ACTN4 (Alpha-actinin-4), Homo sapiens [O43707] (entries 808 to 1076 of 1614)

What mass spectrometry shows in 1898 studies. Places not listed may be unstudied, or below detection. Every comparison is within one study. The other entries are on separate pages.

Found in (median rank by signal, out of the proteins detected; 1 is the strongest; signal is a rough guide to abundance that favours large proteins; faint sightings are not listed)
- thymus — no. 320 of 3100 (1 study)
- brain parenchyma — no. 140 of 570 (1 study)
- vestibular schwannoma — no. 140 of 530 (1 study)
- abdominal aorta — no. 140 of 600 (1 study)
- lens — no. 190 of 980 (1 study)
- olfactory mucosa — no. 340 of 3300 (1 study)
- NT2 cells — no. 470 of 6100 (2 studies, 320 to 610)
- Mast97 cells — no. 560 of 8700 (1 study)
- medulloblastoma tumor — no. 550 of 8300 (1 study)
- QBI-293 cells — no. 500 of 7000 (1 study)
- MAST109 cells — no. 560 of 8700 (1 study)
- HSC-6 cells — no. 340 of 3200 (1 study)
- lung fibroblasts on scaffold — no. 120 of 390 (1 study)
- cerebral cortex — no. 420 of 4600 (6 studies, 100 to 670)
- intracranial artery — no. 130 of 420 (1 study)
- CuFi-5 cells — no. 380 of 3700 (1 study)
- high-grade glioma — no. 370 of 3500 (2 studies, 230 to 510)
- white matter — no. 290 of 2000 (6 studies, 85 to 430)
- gastric tumor tissue immune cells — no. 260 of 1600 (1 study)
- H9 embryonic stem cells — no. 440 of 4600 (1 study)
- peripheral nerve — no. 140 of 450 (1 study)
- frontal lobe — no. 360 of 3000 (1 study)
- bone marrow — no. 410 of 3800 (2 studies, 230 to 590)
- induced neurons — no. 510 of 5900 (5 studies, 10 to 690)
- NBL-S cells — no. 420 of 3900 (1 study)
- mature monocyte-derived dendritic cells — no. 420 of 3800 (1 study)
- differentiated SH-SY5Y cells — no. 250 of 1300 (1 study)
- naive T cells — no. 500 of 5400 (1 study)
- intervertebral disc (Homo sapiens with Mycobacterium tuberculosis) — no. 260 of 1400 (1 study)
- outer foreskin — no. 170 of 600 (1 study)
- NCI-H292 cells — no. 310 of 2000 (1 study)
- inner foreskin — no. 170 of 580 (1 study)
- bronchoalveolar lavage fluid (Homo sapiens with Severe acute respiratory syndrome coronavirus 2) — no. 190 of 720 (1 study)
- primary hepatocytes — no. 500 of 4900 (3 studies, 240 to 520)
- B cells — no. 380 of 2900 (3 studies, 260 to 450)
- temporal cortex — no. 500 of 4800 (2 studies, 430 to 580)
- iPSC-derived neural stem cells — no. 280 of 1500 (1 study)
- Huh7 cells (Homo sapiens with Dengue virus) — no. 310 of 1800 (1 study)
- hippocampus — no. 470 of 4100 (4 studies, 120 to 2700)
- mature scar — no. 280 of 1400 (1 study)
- iPSC-derived cortical neurons — no. 550 of 5500 (2 studies, 160 to 930)
- MUTZ-3 cells — no. 480 of 4200 (1 study)
- peritoneum — no. 130 of 320 (1 study)
- dental plaque (microbial community with Homo sapiens) — no. 370 of 2500 (1 study)
- intermediate monocytes — no. 480 of 4100 (1 study)
- BE(2)-C cells — no. 570 of 5400 (2 studies, 440 to 710)
- skeletal muscle — no. 360 of 2100 (17 studies, middle half 190 to 640)
- prefrontal cortex — no. 320 of 1600 (3 studies, 190 to 340)
- iPSC-derived neural stem cells (Homo sapiens with Dengue virus) — no. 300 of 1500 (1 study)
- brain organoids (Homo sapiens with Oropouche virus) — no. 570 of 5200 (1 study)
- monocyte-derived mature dendritic cells (Homo sapiens with Human alphaherpesvirus 2) — no. 490 of 3900 (1 study)
- monocyte-derived mature dendritic cells (Homo sapiens with Human alphaherpesvirus 1) — no. 500 of 3900 (1 study)
- cytotrophoblast progenitor cells — no. 430 of 2900 (1 study)
- nucleus pulposus — no. 230 of 830 (1 study)
- gastric tumor tissue — no. 310 of 1500 (1 study)
- WM989-A6-G3 cells — no. 140 of 280 (1 study)
- rectal cancer — no. 520 of 4000 (1 study)
- mature monocyte-derived dendritic cells (Homo sapiens with human herpesvirus 2) — no. 510 of 3800 (1 study)
- SK-N-BE(2) cells — no. 670 of 6600 (2 studies, 610 to 730)
- iPSC-derived dopaminergic neurons — no. 780 of 8800 (1 study)
- medulla oblongata — no. 450 of 2900 (1 study)
- SK-N-BE(2)-C cells — no. 580 of 4700 (1 study)
- olfactory bulb — no. 460 of 3000 (2 studies, 100 to 820)
- iPSC-derived neural stem cells (Homo sapiens with Zika virus) — no. 330 of 1500 (1 study)
- A2780 cells — no. 730 of 7300 (3 studies, 570 to 1100)
- 143B cells — no. 570 of 4500 (1 study)
- lymph — no. 140 of 250 (1 study)
- differentiated neurons — no. 490 of 3200 (1 study)
- sperm — no. 560 of 4000 (7 studies, 64 to 1600)
- inner annulus fibrosus — no. 270 of 970 (1 study)
- NP/inner annulus fibrosus — no. 280 of 990 (1 study)
- skeletal muscle organoids — no. 270 of 920 (1 study)
- mammary xenograft tumor (Homo sapiens with Mus musculus) — no. 820 of 8100 (1 study)
- soleus muscle — no. 630 of 4700 (2 studies, 190 to 1100)
- cerebellar white matter — no. 280 of 890 (1 study)
- sweat — no. 280 of 920 (2 studies)
- kidney stone — no. 190 of 400 (1 study)
- motor cortex — no. 550 of 3000 (1 study)
- NCI-H23 cells — no. 780 of 6100 (2 studies, 210 to 1300)
- induced hepatocytes — no. 770 of 5900 (1 study)
- drain fluid — no. 390 of 1500 (1 study)
- RT-112 cells — no. 510 of 2600 (2 studies, 37 to 990)
- substantia nigra — no. 590 of 3200 (4 studies, 200 to 1500)
- semen — no. 280 of 720 (1 study)
- pluripotent stem cells — no. 790 of 5600 (1 study)
- surgical drain fluid — no. 440 of 1700 (1 study)
- SK-N-BE(2) cells (Homo sapiens with Human alphaherpesvirus 3) — no. 800 of 5600 (1 study)
- skin dermal-epidermal junction — no. 320 of 920 (1 study)
- lateral ganglionic eminence — no. 300 of 770 (1 study)
- OV231 cells — no. 930 of 7200 (1 study)
- mature monocyte-derived dendritic cells (Homo sapiens with human herpesvirus 1) — no. 680 of 3800 (1 study)
- urine — no. 490 of 1700 (8 studies, middle half 270 to 650)
- articular cartilage — no. 300 of 630 (3 studies, 160 to 380)
- blood plasma — no. 280 of 520 (3 studies, 180 to 600)
- spinal cord — no. 350 of 820 (1 study)
- dorsal subventricular zone — no. 340 of 770 (1 study)
- lens capsule — no. 320 of 680 (2 studies, 130 to 520)
- SupT1 cells — no. 600 of 2300 (1 study)
- left ventricle myocardium — no. 660 of 2700 (2 studies, 370 to 950)
- brainstem — no. 810 of 4000 (1 study)
- breast milk — no. 280 of 460 (1 study)
- cerebellar cortex — no. 440 of 1100 (2 studies, 390 to 480)
- feces — no. 320 of 610 (1 study)
- vertebral bone marrow — no. 360 of 760 (1 study)
- iPSC-derived midbrain dopaminergic neurons — no. 1100 of 6800 (2 studies, 440 to 1700)
- follicular fluid — no. 420 of 980 (1 study)
- Purkinje cells — no. 790 of 3400 (1 study)
- medial ganglionic eminence — no. 380 of 760 (1 study)
- sensorimotor cortex — no. 800 of 3200 (1 study)
- middle temporal gyrus — no. 810 of 3200 (1 study)
- right ventricle myocardium — no. 740 of 2600 (1 study)
- IMR-32 cells — no. 830 of 3200 (1 study)
- intervertebral disc — no. 550 of 1400 (1 study)
- perirhinal cortex — no. 1100 of 4900 (1 study)
- cultured adipocytes — no. 1200 of 6000 (1 study)
- imBMEP-A cells — no. 920 of 3500 (1 study)
- vitreous humor — no. 400 of 640 (1 study)
- ACH-3P cells — no. 810 of 2600 (1 study)
- bone marrow plasma cells — no. 1000 of 3900 (1 study)
- intracellular in epithelial cells (Pseudomonas aeruginosa with Homo sapiens) — no. 1100 of 4200 (1 study)
- double-positive cells — no. 1300 of 5800 (1 study)
- B-ALL cells — no. 730 of 1800 (1 study)
- amygdala — no. 720 of 1700 (1 study)
- ventricular zone — no. 910 of 2600 (1 study)
- dentate gyrus — no. 1300 of 4900 (1 study)
- SU-DIPGXIII cells — no. 950 of 2600 (1 study)
- neurons — no. 1400 of 5800 (1 study)
- skeletal muscle fibers — no. 860 of 2100 (6 studies, 180 to 1300)
- subplate — no. 560 of 830 (1 study)
- aqueous humor — no. 720 of 1100 (3 studies, 330 to 780)
- cortical plate — no. 1400 of 2600 (1 study)
- blood — no. 1300 of 2200 (2 studies, 330 to 2300)
- telencephalic organoids — no. 2800 of 5900 (1 study)
- CA1 region of hippocampus — no. 2800 of 5300 (1 study)

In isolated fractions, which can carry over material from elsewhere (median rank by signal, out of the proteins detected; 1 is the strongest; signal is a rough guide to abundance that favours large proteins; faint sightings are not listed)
- glomerulus, cellular fraction — no. 1 of 2300 (1 study)
- LS1034 cells, culture medium — no. 2 of 5700 (1 study)
- SW480 cells, extracellular vesicles — no. 3 of 1600 (2 studies, 2 to 4)
- MDA-MB-468 cells, culture medium — no. 4 of 2400 (1 study)
- K562 cells, lysosomal insoluble fraction — no. 5 of 3600 (1 study)
- kidney tubulointerstitium, cellular fraction — no. 4 of 2000 (1 study)
- HNSCC cell lines, culture medium — no. 5 of 3000 (1 study)
- glioblastoma cells, culture medium — no. 4 of 2300 (2 studies, 3 to 6)
- K562 cells, lysosomes — no. 6 of 3700 (1 study)
- PANC-1 cells, extracellular vesicles — no. 5 of 2500 (1 study)
- PANC-1 cells, culture medium — no. 4 of 1600 (3 studies, 2 to 33)
- MEG-01 cells, secretome — no. 6 of 2300 (1 study)
- HPDE cells, culture medium — no. 6 of 2000 (1 study)
- MCF7 cells, membrane and organelle fraction — no. 6 of 1800 (1 study)
- pancreatic ductal adenocarcinoma cells, secretome — no. 8 of 3100 (1 study)
- gastric mucus, mucus — no. 5 of 970 (1 study)
- SW480 cells, culture medium — no. 10 of 3700 (2 studies, 2 to 18)
- aorta, anion exchange early peak — no. 6 of 1200 (1 study)
- SUIT-2 cells, culture medium — no. 8 of 1900 (1 study)
- HT-29 cells, extracellular vesicles — no. 9 of 2300 (1 study)
- pancreatic cancer cell lines, culture medium — no. 11 of 2900 (2 studies, 8 to 14)
- colorectal cancer cell lines, culture medium — no. 13 of 4100 (1 study)
- HL-60 cells, nucleus — no. 8 of 1300 (1 study)
- aorta, anion exchange late peak — no. 8 of 1200 (1 study)
- MDA-MB-231 cells, sheddome supernatant — no. 11 of 2100 (1 study)
- Jurkat cells, nucleus — no. 11 of 1900 (1 study)
- HT-29 cells, culture medium — no. 12 of 2200 (1 study)
- WI-26 fibroblasts, culture medium — no. 13 of 2000 (1 study)
- myotubes, culture medium — no. 15 of 2500 (1 study)
- SiHa cells, cytoplasm — no. 14 of 2200 (1 study)
- MOLM-13 cells, mitochondria — no. 14 of 2100 (1 study)
- AsPC-1 cells, culture medium — no. 12 of 1300 (1 study)
- HBEC3-KT cells, culture medium — no. 7 of 460 (1 study)
- fibroblasts, cytosol — no. 26 of 6100 (1 study)
- Huh7 cells, cytoplasm — no. 27 of 5700 (1 study)
- cerebral cortex, microvessels — no. 28 of 6100 (1 study)
- KM12L4a cells, culture medium — no. 19 of 2700 (1 study)
- LN-308 cells, culture medium — no. 12 of 1100 (1 study)
- H1650 cells, culture medium — no. 10 of 730 (1 study)
- RPE-1 cells, cell-derived extracellular matrix — no. 13 of 1200 (1 study)
- fibroblasts, cytosol (Homo sapiens with Murine respirovirus) — no. 29 of 5900 (1 study)
- RKO cells, culture medium — no. 18 of 2200 (1 study)
- brain microvascular endothelial cells, culture medium — no. 16 of 1700 (1 study)
- COLO 205 cells, culture medium — no. 19 of 2200 (1 study)
- DiFi cells, supermeres — no. 14 of 1100 (2 studies, 2 to 25)
- U2OS cells, microtubule-enriched residue — no. 22 of 2800 (1 study)
- LoVo cells, culture medium — no. 19 of 2100 (1 study)
- bronchial epithelial cells, mucus — no. 26 of 4000 (1 study)
- pancreatic stellate cells, culture medium — no. 19 of 2100 (1 study)
- aorta, whole extract — no. 15 of 1200 (1 study)
- HUVEC, culture medium — no. 24 of 3100 (1 study)
- MIA PaCa-2 cells, culture medium — no. 22 of 2500 (3 studies, 17 to 75)
- dental pulp stem cells, culture medium — no. 21 of 2300 (1 study)
- nasal epithelial cells, mucus — no. 28 of 4000 (1 study)
- lung cancer cell lines, culture medium — no. 29 of 4100 (1 study)
- BxPC-3 cells, culture medium — no. 23 of 2600 (1 study)
- COLO 205 cells, extracellular vesicles — no. 21 of 2100 (1 study)
- MOLM-14 cells, extracellular vesicles — no. 25 of 2800 (1 study)
- A549 cells, early endosomes (Homo sapiens with Influenza A virus) — no. 41 of 7400 (1 study)
- HCC4011 cells, culture medium — no. 14 of 850 (1 study)
- MDA-MB-231 cells, culture medium — no. 25 of 2700 (3 studies, 8 to 79)
- H3255 cells, culture medium — no. 14 of 840 (1 study)
- stem cells from human exfoliated deciduous teeth, culture medium — no. 24 of 2100 (1 study)
- A549 cells, culture medium — no. 20 of 1400 (3 studies, 18 to 79)
- skin, cellular extract — no. 21 of 1500 (1 study)
- iPSC-derived astrocytes, extracellular vesicles (Homo sapiens with JC polyomavirus) — no. 33 of 3600 (1 study)
- keratinocytes, integrin adhesion complexes — no. 21 of 1500 (1 study)
- NCI-H358 cells in decellularized lung scaffold, extracellular matrix extract (Homo sapiens with Rattus norvegicus) — no. 30 of 3000 (1 study)
- Huh7 cells, culture medium — no. 21 of 1400 (1 study)
- HCT116 cells, culture medium — no. 28 of 2400 (2 studies, 23 to 32)
- iPSC-derived astrocytes, extracellular vesicles — no. 34 of 3600 (1 study)
- MIA PaCa-2 cells, soluble fraction — no. 26 of 2000 (1 study)
- HCT116 cells, membranes — no. 32 of 3100 (2 studies, 28 to 37)
- HCC4006 cells, culture medium — no. 18 of 850 (1 study)
- pancreatic cancer cell lines, nucleus — no. 33 of 2800 (1 study)
- angular gyrus, sarkosyl-insoluble fraction — no. 54 of 7500 (1 study)
- aorta, heparin cation exchange peak — no. 27 of 1900 (1 study)
- DiFi cells, extracellular nanoparticles — no. 23 of 1300 (1 study)
- vascular smooth muscle cells, extracellular matrix — no. 14 of 480 (1 study)
- HCT116 cells, cytoplasm — no. 36 of 3000 (2 studies, 31 to 40)
- A431 cells, culture medium — no. 22 of 1100 (1 study)
- LoVo cells, extracellular vesicles — no. 29 of 2000 (1 study)
- Caco-2 cells, extracellular vesicles — no. 27 of 1700 (1 study)
- endometrial stromal cells, culture medium — no. 12 of 340 (2 studies, 7 to 18)
- BJ fibroblasts, protein aggregates — no. 26 of 1500 (1 study)
- MDA-MB-231 cells, cytosol — no. 44 of 4200 (1 study)
- Caco-2 cells, culture medium — no. 31 of 2100 (2 studies, 19 to 43)
- HCA2 fibroblasts, cytosol — no. 12 of 300 (1 study)
- MHCC97L cells, culture medium — no. 23 of 1100 (1 study)
- kidney tubulointerstitium, extracellular matrix-enriched fraction — no. 28 of 1500 (1 study)
- atherosclerotic plaque, culture medium — no. 16 of 470 (1 study)
- retinal pigment epithelium, mitochondria-enriched fraction — no. 48 of 4100 (1 study)
- keratinocytes, culture medium — no. 28 of 1400 (2 studies, 22 to 34)
- glioblastoma cells, mitochondria-associated membranes — no. 66 of 7500 (1 study)
- brain microvessels, microvessels — no. 31 of 1600 (1 study)
- pancreatic cancer cell lines, cell surface — no. 50 of 3600 (1 study)
- 3D bone model, culture medium — no. 41 of 2300 (1 study)
- U937 cells, culture medium — no. 40 of 2100 (1 study)
- blood vessel organoids, secretome — no. 20 of 510 (1 study)
- amniotic epithelial cells, culture medium — no. 27 of 890 (1 study)
- liver, mitochondria — no. 20 of 480 (1 study)
- iPSC-derived astrocytes, culture medium — no. 51 of 3100 (1 study)
- RPE-1 cells, culture medium — no. 15 of 270 (2 studies, 12 to 18)
- HCT116 cells, nucleus — no. 51 of 3100 (4 studies, 13 to 220)
- bronchial epithelial cells, apical secretome — no. 21 of 500 (1 study)
- PLB-985 cells, extracellular vesicles — no. 37 of 1500 (1 study)
- liver, low-speed pellet — no. 58 of 3600 (1 study)
- glomerulus, extracellular matrix-enriched fraction — no. 32 of 1100 (1 study)
- BEAS-2B cells, nucleus — no. 60 of 3600 (1 study)
- HS-5 cells, culture medium — no. 44 of 1900 (1 study)
- HEK293 cells, mitochondria — no. 60 of 3400 (5 studies, 15 to 760)
- KG-1a cells, SMA-resistant membranes — no. 54 of 2700 (1 study)
- PLB-985 cells, extracellular vesicles (Homo sapiens with Aspergillus fumigatus) — no. 41 of 1500 (1 study)
- dermis, salt-extractable matrix — no. 27 of 640 (1 study)
- breast cancer cell lines, culture medium — no. 41 of 1500 (1 study)
- podocytes, integrin adhesion complexes — no. 18 of 280 (1 study)
- Capan-2 cells, culture medium — no. 26 of 560 (1 study)
- platelets, secretome — no. 48 of 1900 (1 study)
- breast cancer bone metastatic cells, Dact1 condensates — no. 37 of 1100 (1 study)
- induced pluripotent stem cells, culture medium — no. 45 of 1600 (1 study)
- MDA-MB-231 cells, cell surface — no. 24 of 450 (1 study)
- H69AR cells, membranes — no. 33 of 830 (1 study)
- HCT116 cells, extracellular vesicles — no. 50 of 1800 (1 study)
- hTERT-RPE1 cells, culture medium — no. 28 of 540 (1 study)
- spinal cord, synaptoneurosomes — no. 90 of 5500 (1 study)
- H1975 cells, culture medium — no. 38 of 920 (2 studies, 19 to 56)
- HBEC34-KT cells, culture medium — no. 46 of 1400 (1 study)
- placenta, extracellular matrix — no. 41 of 1100 (1 study)
- HEK293F cells, nucleus — no. 90 of 5100 (1 study)
- pancreatic cancer cells, culture medium — no. 46 of 1300 (1 study)
- H1299 cells, nuclear inclusions — no. 73 of 3300 (1 study)
- carotid atherosclerotic plaque, extracellular vesicles — no. 40 of 980 (2 studies, 36 to 44)
- A549 cells, late endosomes (Homo sapiens with Influenza A virus) — no. 110 of 7200 (1 study)
- ARPE-19 cells, early endosomes — no. 65 of 2600 (1 study)
- cerebral cortex, synaptoneurosomes — no. 96 of 5400 (1 study)